**FBXO31 (F-box only protein 31), Homo sapiens**

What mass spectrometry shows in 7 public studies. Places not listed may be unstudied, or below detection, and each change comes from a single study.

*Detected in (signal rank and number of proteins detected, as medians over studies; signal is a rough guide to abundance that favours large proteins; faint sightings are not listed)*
  PSN1 cells — #1700 of 8900 (1 study)
  prefrontal cortex — #4900 of 8500 (1 study)
  HEK293 cells — #5800 of 8700 (1 study)

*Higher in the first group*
  human HCT-116 colon cancer cells; CB039 (24 h) vs DMSO: 2.3× (n=4)
  human HCT-116 colon cancer cells; CB093 (24 h) vs DMSO: 1.9× (n=4)
  FBXO31-knockout human HEK293T cells carrying Shield-1-inducible DD-FLAG-FBXO31; wild-type FBXO31 expression vs control without FBXO31: 2.7× (n=3)
  human IMR90 lung fibroblasts; 8 uM Bortezomib (4 h) vs untreated, proliferative cells: 2× (n=4)

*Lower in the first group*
  proliferative early-passage human IMR90 lung fibroblasts; DMAG-17 (3 days) vs untreated: 1.6× (n=3)

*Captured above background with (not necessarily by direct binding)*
  anti-HA pull-downs from FBXO31-knockout human HEK293T cells expressing HA-FBXO31(ΔF-box) vs FBXO31-knockout human HEK293T cells without HA-tagged bait, anti-HA pull-downs; HA-FBXO31(ΔF-box) pull-down vs no-bait control, untreated cells: quantified only in FBXO31 IP untreated (n=3)
  anti-HA pull-downs from FBXO31-knockout human HEK293T cells expressing HA-FBXO31(ΔF-box, D334N) vs FBXO31-knockout human HEK293T cells without HA-tagged bait, anti-HA pull-downs; HA-FBXO31(ΔF-box, D334N) pull-down vs no-bait control, untreated cells: 23× (n=3)
  pull-downs from a mixed lysate of human Jurkat, MCF-7, MV4-11 and SK-N-BE2 cells; DDR1 pY484 phosphopeptide pull-down vs blocked beads: 40× (n=14, technical repeats)